SRSF9, Serine and arginine rich splicing factor 9, Equus caballus

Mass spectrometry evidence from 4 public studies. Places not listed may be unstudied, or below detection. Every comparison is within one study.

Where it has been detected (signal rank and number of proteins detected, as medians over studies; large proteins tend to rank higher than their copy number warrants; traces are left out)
articular cartilage — no. 1100 of 3000 (1 study)
myofibroblasts — no. 1300 of 3200 (1 study)
superficial digital flexor tendon — no. 1800 of 4600 (1 study)
endometrium — no. 1200 of 2000 (1 study)
common digital extensor tendon — no. 1800 of 3800 (1 study)
deep digital flexor tendon — no. 1900 of 3900 (1 study)